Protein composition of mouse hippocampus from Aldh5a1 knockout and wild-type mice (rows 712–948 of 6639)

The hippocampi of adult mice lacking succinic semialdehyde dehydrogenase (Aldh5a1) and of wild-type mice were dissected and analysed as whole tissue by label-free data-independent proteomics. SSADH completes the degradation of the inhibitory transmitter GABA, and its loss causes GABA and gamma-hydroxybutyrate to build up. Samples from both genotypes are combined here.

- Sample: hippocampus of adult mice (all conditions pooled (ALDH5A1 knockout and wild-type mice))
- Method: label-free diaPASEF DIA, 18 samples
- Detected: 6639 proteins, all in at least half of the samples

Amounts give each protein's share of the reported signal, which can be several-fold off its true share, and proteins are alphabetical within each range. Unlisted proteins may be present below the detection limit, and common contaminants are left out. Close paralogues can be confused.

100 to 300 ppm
{"gene": "Aars1", "accession": "Q8BGQ7", "protein name": "Alanine--tRNA ligase, cytoplasmic"}
{"gene": "Acadl", "accession": "A0A0R4J083", "protein name": "Long-chain specific acyl-CoA dehydrogenase, mitochondrial"}
{"gene": "Acat2", "accession": "Q8CAY6", "protein name": "Acetyl-CoA acetyltransferase, cytosolic"}
{"gene": "Aco1", "accession": "P28271", "protein name": "Cytoplasmic aconitate hydratase"}
{"gene": "Acot13", "accession": "Q9CQR4", "protein name": "Acyl-coenzyme A thioesterase 13"}
{"gene": "Acsbg1", "accession": "Q99PU5", "protein name": "Long-chain-fatty-acid--CoA ligase ACSBG1"}
{"gene": "Acta1", "accession": "P68134", "protein name": "Actin, alpha skeletal muscle"}
{"gene": "Actn4", "accession": "P57780", "protein name": "Alpha-actinin-4"}
{"gene": "Actr1b", "accession": "Q8R5C5", "protein name": "Beta-centractin"}
{"gene": "Actr3b", "accession": "Q641P0", "protein name": "Actin-related protein 3B"}
{"gene": "Adap1", "accession": "E9PY16", "protein name": "ArfGAP with dual PH domains 1"}
{"gene": "Add3", "accession": "Q9QYB5", "protein name": "Gamma-adducin"}
{"gene": "Adss2", "accession": "P46664", "protein name": "Adenylosuccinate synthetase isozyme 2"}
{"gene": "Agap2", "accession": "Q3UHD9", "protein name": "Arf-GAP with GTPase, ANK repeat and PH domain-containing protein 2"}
{"gene": "Agk", "accession": "Q9ESW4", "protein name": "Acylglycerol kinase, mitochondrial"}
{"gene": "Ahcy", "accession": "P50247", "protein name": "Adenosylhomocysteinase"}
{"gene": "Ak5", "accession": "Q920P5", "protein name": "Adenylate kinase isoenzyme 5"}
{"gene": "Aldh1a7", "accession": "O35945", "protein name": "Aldehyde dehydrogenase, cytosolic 1"}
{"gene": "Aldh1l1", "accession": "Q8R0Y6", "protein name": "Cytosolic 10-formyltetrahydrofolate dehydrogenase"}
{"gene": "Anxa6", "accession": "P14824", "protein name": "Annexin A6"}
{"gene": "Ap2m1", "accession": "P84091", "protein name": "AP-2 complex subunit mu"}
{"gene": "Ap3m2", "accession": "Q8R2R9", "protein name": "AP-3 complex subunit mu-2"}
{"gene": "Arl3", "accession": "Q9WUL7", "protein name": "ADP-ribosylation factor-like protein 3"}
{"gene": "Arl6ip5", "accession": "Q8R5J9", "protein name": "PRA1 family protein 3"}
{"gene": "Arpc5l", "accession": "Q9D898", "protein name": "Actin-related protein 2/3 complex subunit 5-like protein"}
{"gene": "Atad1", "accession": "Q9D5T0", "protein name": "Outer mitochondrial transmembrane helix translocase"}
{"gene": "Atp5mg", "accession": "Q9CPQ8", "protein name": "ATP synthase F(0) complex subunit g, mitochondrial"}
{"gene": "Atp5pb", "accession": "Q9CQQ7", "protein name": "ATP synthase peripheral stalk subunit b, mitochondrial"}
{"gene": "Atp6v1d", "accession": "P57746", "protein name": "V-type proton ATPase subunit D"}
{"gene": "Atp6v1h", "accession": "Q8BVE3", "protein name": "V-type proton ATPase subunit H"}
{"gene": "Bpnt1", "accession": "Q9Z0S1", "protein name": "3'(2'),5'-bisphosphate nucleotidase 1"}
{"gene": "Bri3bp", "accession": "Q8BXV2", "protein name": "BRI3-binding protein"}
{"gene": "Brk1", "accession": "Q91VR8", "protein name": "Protein BRICK1"}
{"gene": "Bsn", "accession": "O88737", "protein name": "Protein bassoon"}
{"gene": "Btf3l4", "accession": "Q9CQH7", "protein name": "Transcription factor BTF3 homolog 4"}
{"gene": "Ca2", "accession": "P00920", "protein name": "Carbonic anhydrase 2"}
{"gene": "Cadps2", "accession": "Q8BYR5", "protein name": "Calcium-dependent secretion activator 2"}
{"gene": "Ccnt2", "accession": "Q7TQK0", "protein name": "Cyclin-T2"}
{"gene": "Cd47", "accession": "A0A2R8VK70", "protein name": "Leukocyte surface antigen CD47"}
{"gene": "Cdh2", "accession": "P15116", "protein name": "Cadherin-2"}
{"gene": "Cdh23", "accession": "Q99PF4", "protein name": "Cadherin-23"}
{"gene": "Celf2", "accession": "Q9Z0H4", "protein name": "CUGBP Elav-like family member 2"}
{"gene": "Cept1", "accession": "Q8BGS7", "protein name": "Choline/ethanolaminephosphotransferase 1"}
{"gene": "Cirbp", "accession": "P60824", "protein name": "Cold-inducible RNA-binding protein"}
{"gene": "Cox6b1", "accession": "P56391", "protein name": "Cytochrome c oxidase subunit 6B1"}
{"gene": "Crk", "accession": "Q64010", "protein name": "Adapter molecule crk"}
{"gene": "Csde1", "accession": "Q91W50", "protein name": "Cold shock domain-containing protein E1"}
{"gene": "Csrp1", "accession": "P97315", "protein name": "Cysteine and glycine-rich protein 1"}
{"gene": "Cst3", "accession": "P21460", "protein name": "Cystatin-C"}
{"gene": "Cstb", "accession": "Q62426", "protein name": "Cystatin-B"}
{"gene": "Ctnna2", "accession": "Q61301", "protein name": "Catenin alpha-2"}
{"gene": "Ctnnb1", "accession": "Q02248", "protein name": "Catenin beta-1"}
{"gene": "Ctsd", "accession": "P18242", "protein name": "Cathepsin D"}
{"gene": "Cttnbp2", "accession": "B9EJA2", "protein name": "Cortactin-binding protein 2"}
{"gene": "Cttnbp2nl", "accession": "Q99LJ0", "protein name": "CTTNBP2 N-terminal-like protein"}
{"gene": "Cyb5r3", "accession": "Q9DCN2", "protein name": "NADH-cytochrome b5 reductase 3"}
{"gene": "Dad1", "accession": "P61804", "protein name": "Dolichyl-diphosphooligosaccharide--protein glycosyltransferase subunit DAD1"}
{"gene": "Dbnl", "accession": "Q62418", "protein name": "Drebrin-like protein"}
{"gene": "Dchs1", "accession": "E9PVD3", "protein name": "Protocadherin-16"}
{"gene": "Dcx", "accession": "O88809", "protein name": "Neuronal migration protein doublecortin"}
{"gene": "Ddx39a", "accession": "Q8VDW0", "protein name": "ATP-dependent RNA helicase DDX39A"}
{"gene": "Dhrs1", "accession": "Q99L04", "protein name": "Dehydrogenase/reductase SDR family member 1"}
{"gene": "Dhx9", "accession": "E9QNN1", "protein name": "ATP-dependent RNA helicase A"}
{"gene": "Diaph1", "accession": "E9PV41", "protein name": "Protein diaphanous homolog 1"}
{"gene": "Dnajc5", "accession": "P60904", "protein name": "DnaJ homolog subfamily C member 5"}
{"gene": "Dnm1l", "accession": "Q8K1M6", "protein name": "Dynamin-1-like protein"}
{"gene": "Dync1li1", "accession": "Q8R1Q8", "protein name": "Cytoplasmic dynein 1 light intermediate chain 1"}
{"gene": "Echs1", "accession": "Q8BH95", "protein name": "Enoyl-CoA hydratase, mitochondrial"}
{"gene": "Eef1b", "accession": "O70251", "protein name": "Elongation factor 1-beta"}
{"gene": "Eif3f", "accession": "Q9DCH4", "protein name": "Eukaryotic translation initiation factor 3 subunit F"}
{"gene": "Elob", "accession": "P62869", "protein name": "Elongin-B"}
{"gene": "Epb41l5", "accession": "Q8BGS1", "protein name": "Band 4.1-like protein 5"}
{"gene": "Esd", "accession": "Q9R0P3", "protein name": "S-formylglutathione hydrolase"}
{"gene": "Faah", "accession": "O08914", "protein name": "Fatty-acid amide hydrolase 1"}
{"gene": "Fat2", "accession": "Q5F226", "protein name": "Protocadherin Fat 2"}
{"gene": "Fh", "accession": "P97807", "protein name": "Fumarate hydratase, mitochondrial"}
{"gene": "Fkbp1b", "accession": "Q9Z2I2", "protein name": "Peptidyl-prolyl cis-trans isomerase FKBP1B"}
{"gene": "Fubp1", "accession": "Q3TUE1", "protein name": "Far upstream element-binding protein 1"}
{"gene": "Gabra1", "accession": "P62812", "protein name": "Gamma-aminobutyric acid receptor subunit alpha-1"}
{"gene": "Gak", "accession": "Q99KY4", "protein name": "Cyclin-G-associated kinase"}
{"gene": "Gars1", "accession": "Q9CZD3", "protein name": "Glycine--tRNA ligase"}
{"gene": "Gdap1", "accession": "O88741", "protein name": "Ganglioside-induced differentiation-associated protein 1"}
{"gene": "Gdap1l1", "accession": "Q8VE33", "protein name": "Ganglioside-induced differentiation-associated protein 1-like 1"}
{"gene": "Glrx", "accession": "Q9QUH0", "protein name": "Glutaredoxin-1"}
{"gene": "Gnai1", "accession": "B2RSH2", "protein name": "Guanine nucleotide-binding protein G(i) subunit alpha-1"}
{"gene": "Gnaq", "accession": "P21279", "protein name": "Guanine nucleotide-binding protein G(q) subunit alpha"}
{"gene": "Gng4", "accession": "P50153", "protein name": "Guanine nucleotide-binding protein G(I)/G(S)/G(O) subunit gamma-4"}
{"gene": "Gng7", "accession": "Q61016", "protein name": "Guanine nucleotide-binding protein G(I)/G(S)/G(O) subunit gamma-7"}
{"gene": "Gpc1", "accession": "Q9QZF2", "protein name": "Glypican-1"}
{"gene": "Gphn", "accession": "Q8BUV3", "protein name": "Gephyrin"}
{"gene": "Gpr37l1", "accession": "Q99JG2", "protein name": "G-protein coupled receptor 37-like 1"}
{"gene": "Grin1", "accession": "A2AI21", "protein name": "Glutamate receptor"}
{"gene": "Gsn", "accession": "P13020", "protein name": "Gelsolin"}
{"gene": "H2ac21", "accession": "Q64522", "protein name": "Histone H2A type 2-B"}
{"gene": "H2az1/H2az2", "accession": "P0C0S6", "protein name": "Histone H2A.Z"}
{"gene": "Hadhb", "accession": "Q99JY0", "protein name": "Trifunctional enzyme subunit beta, mitochondrial"}
{"gene": "Hdgfl3", "accession": "Q9JMG7", "protein name": "Hepatoma-derived growth factor-related protein 3"}
{"gene": "Hnrnpab", "accession": "Q99020", "protein name": "Heterogeneous nuclear ribonucleoprotein A/B"}
{"gene": "Hnrnpc", "accession": "Q9Z204", "protein name": "Heterogeneous nuclear ribonucleoproteins C1/C2"}
{"gene": "Hnrnpul2", "accession": "Q00PI9", "protein name": "Heterogeneous nuclear ribonucleoprotein U-like protein 2"}
{"gene": "Hsbp1", "accession": "Q9CQZ1", "protein name": "Heat shock factor-binding protein 1"}
{"gene": "Hspa12b", "accession": "Q9CZJ2", "protein name": "Heat shock 70 kDa protein 12B"}
{"gene": "Hspa4l", "accession": "P48722", "protein name": "Heat shock 70 kDa protein 4L"}
{"gene": "Idh2", "accession": "P54071", "protein name": "Isocitrate dehydrogenase [NADP], mitochondrial"}
{"gene": "Kctd12", "accession": "Q6WVG3", "protein name": "BTB/POZ domain-containing protein KCTD12"}
{"gene": "Khdrbs1", "accession": "Q60749", "protein name": "KH domain-containing, RNA-binding, signal transduction-associated protein 1"}
{"gene": "Kpnb1", "accession": "P70168", "protein name": "Importin subunit beta-1"}
{"gene": "Kyat3", "accession": "Q71RI9", "protein name": "Kynurenine--oxoglutarate transaminase 3"}
{"gene": "Lap3", "accession": "Q9CPY7", "protein name": "Cytosol aminopeptidase"}
{"gene": "Lgi1", "accession": "Q9JIA1", "protein name": "Leucine-rich glioma-inactivated protein 1"}
{"gene": "Lrp1", "accession": "Q91ZX7", "protein name": "Prolow-density lipoprotein receptor-related protein 1"}
{"gene": "Lrpprc", "accession": "Q6PB66", "protein name": "Leucine-rich PPR motif-containing protein, mitochondrial"}
{"gene": "Lxn", "accession": "P70202", "protein name": "Latexin"}
{"gene": "Ly6h", "accession": "Q9WUC3", "protein name": "Lymphocyte antigen 6H"}
{"gene": "Mag", "accession": "P20917", "protein name": "Myelin-associated glycoprotein"}
{"gene": "Map2k2", "accession": "Q63932", "protein name": "Dual specificity mitogen-activated protein kinase kinase 2"}
{"gene": "Mapk3", "accession": "Q63844", "protein name": "Mitogen-activated protein kinase 3"}
{"gene": "Mapre1", "accession": "Q61166", "protein name": "Microtubule-associated protein RP/EB family member 1"}
{"gene": "Mapre2", "accession": "E9Q6X0", "protein name": "Microtubule-associated protein RP/EB family member 2"}
{"gene": "Mat2a", "accession": "Q3THS6", "protein name": "S-adenosylmethionine synthase isoform type-2"}
{"gene": "Mgst3", "accession": "Q9CPU4", "protein name": "Glutathione S-transferase 3, mitochondrial"}
{"gene": "Mocs3", "accession": "A2BDX3", "protein name": "Adenylyltransferase and sulfurtransferase MOCS3"}
{"gene": "Mog", "accession": "Q61885", "protein name": "Myelin-oligodendrocyte glycoprotein"}
{"gene": "Mpc1", "accession": "P63030", "protein name": "Mitochondrial pyruvate carrier 1"}
{"gene": "Mtnd1", "accession": "P03888", "protein name": "NADH-ubiquinone oxidoreductase chain 1"}
{"gene": "Myl12b", "accession": "Q3THE2", "protein name": "Myosin regulatory light chain 12B"}
{"gene": "Naca", "accession": "P70670", "protein name": "Nascent polypeptide-associated complex subunit alpha, muscle-specific form"}
{"gene": "Nap1l4", "accession": "Q78ZA7", "protein name": "Nucleosome assembly protein 1-like 4"}
{"gene": "Napg", "accession": "Q9CWZ7", "protein name": "Gamma-soluble NSF attachment protein"}
{"gene": "Ndufa12", "accession": "Q7TMF3", "protein name": "NADH dehydrogenase [ubiquinone] 1 alpha subcomplex subunit 12"}
{"gene": "Ndufa7", "accession": "Q9Z1P6", "protein name": "NADH dehydrogenase [ubiquinone] 1 alpha subcomplex subunit 7"}
{"gene": "Ndufab1", "accession": "Q9CR21", "protein name": "Acyl carrier protein, mitochondrial"}
{"gene": "Ndufb10", "accession": "Q9DCS9", "protein name": "NADH dehydrogenase [ubiquinone] 1 beta subcomplex subunit 10"}
{"gene": "Ndufb3", "accession": "Q9CQZ6", "protein name": "NADH dehydrogenase [ubiquinone] 1 beta subcomplex subunit 3"}
{"gene": "Ndufb4", "accession": "Q9CQC7", "protein name": "NADH dehydrogenase [ubiquinone] 1 beta subcomplex subunit 4"}
{"gene": "Ndufs6", "accession": "P52503", "protein name": "NADH dehydrogenase [ubiquinone] iron-sulfur protein 6, mitochondrial"}
{"gene": "Ndufs8", "accession": "Q8K3J1", "protein name": "NADH dehydrogenase [ubiquinone] iron-sulfur protein 8, mitochondrial"}
{"gene": "Necap1", "accession": "Q9CR95", "protein name": "Adaptin ear-binding coat-associated protein 1"}
{"gene": "Nherf1", "accession": "P70441", "protein name": "Na(+)/H(+) exchange regulatory cofactor NHE-RF1"}
{"gene": "Nrcam", "accession": "Q810U4", "protein name": "Neuronal cell adhesion molecule"}
{"gene": "Oat", "accession": "P29758", "protein name": "Ornithine aminotransferase, mitochondrial"}
{"gene": "Ociad2", "accession": "Q9D8W7", "protein name": "OCIA domain-containing protein 2"}
{"gene": "Ola1", "accession": "Q9CZ30", "protein name": "Obg-like ATPase 1"}
{"gene": "Paics", "accession": "Q9DCL9", "protein name": "Bifunctional phosphoribosylaminoimidazole carboxylase/phosphoribosylaminoimidazole succinocarboxamide synthetase"}
{"gene": "Pak3", "accession": "Q61036", "protein name": "Serine/threonine-protein kinase PAK 3"}
{"gene": "Pcbp1", "accession": "P60335", "protein name": "Poly(rC)-binding protein 1"}
{"gene": "Pcp4l1", "accession": "Q6W8Q3", "protein name": "Purkinje cell protein 4-like protein 1"}
{"gene": "Pdia6", "accession": "Q3TML0", "protein name": "Protein disulfide-isomerase A6"}
{"gene": "Pdxp", "accession": "P60487", "protein name": "Chronophin"}
{"gene": "Pfkp", "accession": "Q9WUA3", "protein name": "ATP-dependent 6-phosphofructokinase, platelet type"}
{"gene": "Pgd", "accession": "Q9DCD0", "protein name": "6-phosphogluconate dehydrogenase, decarboxylating"}
{"gene": "Pgm2l1", "accession": "Q8CAA7", "protein name": "Glucose 1,6-bisphosphate synthase"}
{"gene": "Phf24", "accession": "Q80TL4", "protein name": "PHD finger protein 24"}
{"gene": "Phpt1", "accession": "Q9DAK9", "protein name": "14 kDa phosphohistidine phosphatase"}
{"gene": "Pi4ka", "accession": "E9Q3L2", "protein name": "Phosphatidylinositol 4-kinase alpha"}
{"gene": "Pin1", "accession": "Q9QUR7", "protein name": "Peptidyl-prolyl cis-trans isomerase NIMA-interacting 1"}
{"gene": "Pip4k2b", "accession": "Q80XI4", "protein name": "Phosphatidylinositol 5-phosphate 4-kinase type-2 beta"}
{"gene": "Pip5k1c", "accession": "F8WHW6", "protein name": "1-phosphatidylinositol-4-phosphate 5-kinase"}
{"gene": "Pitpna", "accession": "P53810", "protein name": "Phosphatidylinositol transfer protein alpha isoform"}
{"gene": "Plcb1", "accession": "Q9Z1B3", "protein name": "1-phosphatidylinositol 4,5-bisphosphate phosphodiesterase beta-1"}
{"gene": "Plppr2", "accession": "Q8VCY8", "protein name": "Phospholipid phosphatase-related protein type 2"}
{"gene": "Ppm1e", "accession": "Q80TL0", "protein name": "Protein phosphatase 1E"}
{"gene": "Ppp1r2", "accession": "Q9DCL8", "protein name": "Protein phosphatase inhibitor 2"}
{"gene": "Ppp1r7", "accession": "Q3UM45", "protein name": "Protein phosphatase 1 regulatory subunit 7"}
{"gene": "Ppp2ca", "accession": "P63330", "protein name": "Serine/threonine-protein phosphatase 2A catalytic subunit alpha isoform"}
{"gene": "Praf2", "accession": "Q9JIG8", "protein name": "PRA1 family protein 2"}
{"gene": "Prelp", "accession": "Q9JK53", "protein name": "Prolargin"}
{"gene": "Prkacb", "accession": "P68181", "protein name": "cAMP-dependent protein kinase catalytic subunit beta"}
{"gene": "Prkca", "accession": "Q4VA93", "protein name": "Protein kinase C"}
{"gene": "Prkcb", "accession": "P68404", "protein name": "Protein kinase C beta type"}
{"gene": "Psd3", "accession": "Q2PFD7", "protein name": "PH and SEC7 domain-containing protein 3"}
{"gene": "Psma1", "accession": "Q9R1P4", "protein name": "Proteasome subunit alpha type-1"}
{"gene": "Psma3", "accession": "O70435", "protein name": "Proteasome subunit alpha type-3"}
{"gene": "Psmb1", "accession": "O09061", "protein name": "Proteasome subunit beta type-1"}
{"gene": "Psmb2", "accession": "Q9R1P3", "protein name": "Proteasome subunit beta type-2"}
{"gene": "Psmb4", "accession": "P99026", "protein name": "Proteasome subunit beta type-4"}
{"gene": "Psmd1", "accession": "Q3TXS7", "protein name": "26S proteasome non-ATPase regulatory subunit 1"}
{"gene": "Psmd11", "accession": "Q8BG32", "protein name": "26S proteasome non-ATPase regulatory subunit 11"}
{"gene": "Psmd2", "accession": "Q8VDM4", "protein name": "26S proteasome non-ATPase regulatory subunit 2"}
{"gene": "Psmd3", "accession": "P14685", "protein name": "26S proteasome non-ATPase regulatory subunit 3"}
{"gene": "Ptbp2", "accession": "Q91Z31", "protein name": "Polypyrimidine tract-binding protein 2"}
{"gene": "Ptpa", "accession": "P58389", "protein name": "Serine/threonine-protein phosphatase 2A activator"}
{"gene": "Pura", "accession": "P42669", "protein name": "Transcriptional activator protein Pur-alpha"}
{"gene": "Pycr1", "accession": "Q922W5", "protein name": "Pyrroline-5-carboxylate reductase 1, mitochondrial"}
{"gene": "Rab2b", "accession": "P59279", "protein name": "Ras-related protein Rab-2B"}
{"gene": "Rad23b", "accession": "P54728", "protein name": "UV excision repair protein RAD23 homolog B"}
{"gene": "Ranbp1", "accession": "P34022", "protein name": "Ran-specific GTPase-activating protein"}
{"gene": "Rogdi", "accession": "Q3TDK6", "protein name": "Protein rogdi homolog"}
{"gene": "Rpl24", "accession": "Q8BP67", "protein name": "Large ribosomal subunit protein eL24"}
{"gene": "Rpl28", "accession": "P41105", "protein name": "Large ribosomal subunit protein eL28"}
{"gene": "Rpl32", "accession": "P62911", "protein name": "Large ribosomal subunit protein eL32"}
{"gene": "Rpl34", "accession": "Q9D1R9", "protein name": "Large ribosomal subunit protein eL34"}
{"gene": "Rps23", "accession": "P62267", "protein name": "Small ribosomal subunit protein uS12"}
{"gene": "Rps26", "accession": "P62855", "protein name": "Small ribosomal subunit protein eS26"}
{"gene": "Rps3a", "accession": "P97351", "protein name": "Small ribosomal subunit protein eS1"}
{"gene": "Sarnp", "accession": "Q9D1J3", "protein name": "SAP domain-containing ribonucleoprotein"}
{"gene": "Scn1b", "accession": "P97952", "protein name": "Sodium channel regulatory subunit beta-1"}
{"gene": "Scp2", "accession": "P32020", "protein name": "Sterol carrier protein 2"}
{"gene": "Septin8", "accession": "B1AQZ0", "protein name": "Septin 8"}
{"gene": "Sfxn3", "accession": "Q91V61", "protein name": "Sideroflexin-3"}
{"gene": "Sh3glb2", "accession": "A2AWI7", "protein name": "Endophilin-B2"}
{"gene": "Sirpa", "accession": "Q6P6I8", "protein name": "Tyrosine-protein phosphatase non-receptor type substrate 1"}
{"gene": "Sirt2", "accession": "Q8VDQ8", "protein name": "NAD-dependent protein deacetylase sirtuin-2"}
{"gene": "Slc25a1", "accession": "Q8JZU2", "protein name": "Tricarboxylate transport protein, mitochondrial"}
{"gene": "Slc2a1", "accession": "P17809", "protein name": "Solute carrier family 2, facilitated glucose transporter member 1"}
{"gene": "Slc38a3", "accession": "Q9DCP2", "protein name": "Sodium-coupled neutral amino acid transporter 3"}
{"gene": "Slc6a17", "accession": "Q8BJI1", "protein name": "Sodium-dependent neutral amino acid transporter SLC6A17"}
{"gene": "Snx3", "accession": "O70492", "protein name": "Sorting nexin-3"}
{"gene": "Sri", "accession": "Q6P069", "protein name": "Sorcin"}
{"gene": "Srm", "accession": "Q64674", "protein name": "Spermidine synthase"}
{"gene": "Srr", "accession": "Q9QZX7", "protein name": "Serine racemase"}
{"gene": "Srsf6", "accession": "Q3TWW8", "protein name": "Serine/arginine-rich splicing factor 6"}
{"gene": "St13", "accession": "Q99L47", "protein name": "Hsc70-interacting protein"}
{"gene": "Stum", "accession": "Q0VBF8", "protein name": "Protein stum homolog"}
{"gene": "Stxbp5", "accession": "Q8K400", "protein name": "Syntaxin-binding protein 5"}
{"gene": "Sv2b", "accession": "Q8BG39", "protein name": "Synaptic vesicle glycoprotein 2B"}
{"gene": "Syncrip", "accession": "Q7TMK9", "protein name": "Heterogeneous nuclear ribonucleoprotein Q"}
{"gene": "Syngap1", "accession": "F6SEU4", "protein name": "Ras/Rap GTPase-activating protein SynGAP"}
{"gene": "Synpr", "accession": "Q8BGN8", "protein name": "Synaptoporin"}
{"gene": "Thop1", "accession": "Q8C1A5", "protein name": "Thimet oligopeptidase"}
{"gene": "Timm10", "accession": "P62073", "protein name": "Mitochondrial import inner membrane translocase subunit Tim10"}
{"gene": "Timm13", "accession": "P62075", "protein name": "Mitochondrial import inner membrane translocase subunit Tim13"}
{"gene": "Tmem126b", "accession": "Q9D1R1", "protein name": "Complex I assembly factor TMEM126B, mitochondrial"}
{"gene": "Tmem65", "accession": "Q4VAE3", "protein name": "Transmembrane protein 65"}
{"gene": "Tmx4", "accession": "Q8C0L0", "protein name": "Thioredoxin-related transmembrane protein 4"}
{"gene": "Tomm20", "accession": "Q9DCC8", "protein name": "Mitochondrial import receptor subunit TOM20 homolog"}
{"gene": "Tomm70", "accession": "Q9CZW5", "protein name": "Mitochondrial import receptor subunit TOM70"}
{"gene": "Trim2", "accession": "Q9ESN6", "protein name": "Tripartite motif-containing protein 2"}
{"gene": "Trim3", "accession": "Q9R1R2", "protein name": "Tripartite motif-containing protein 3"}
{"gene": "Tsn", "accession": "Q62348", "protein name": "Translin"}
{"gene": "Txndc17", "accession": "Q9CQM5", "protein name": "Thioredoxin domain-containing protein 17"}
{"gene": "Ube2l3", "accession": "P68037", "protein name": "Ubiquitin-conjugating enzyme E2 L3"}
{"gene": "Uchl3", "accession": "Q9JKB1", "protein name": "Ubiquitin carboxyl-terminal hydrolase isozyme L3"}
{"gene": "Vapb", "accession": "Q9QY76", "protein name": "Vesicle-associated membrane protein-associated protein B"}
{"gene": "Vma21", "accession": "Q78T54", "protein name": "Vacuolar ATPase assembly integral membrane protein Vma21"}
{"gene": "Vps26b", "accession": "Q8C0E2", "protein name": "Vacuolar protein sorting-associated protein 26B"}
{"gene": "Yars1", "accession": "A2A7S7", "protein name": "Tyrosine--tRNA ligase"}